## Neurospora crassa NCU03696 (Nitroreductase)

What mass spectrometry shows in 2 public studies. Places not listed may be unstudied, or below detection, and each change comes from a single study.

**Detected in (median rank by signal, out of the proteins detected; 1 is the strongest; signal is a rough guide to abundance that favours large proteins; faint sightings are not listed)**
* cultured cells; #760 of 3600 (1 study)
* conidia; #1100 of 3600 (1 study)
* mycelium; #1200 of 3600 (1 study)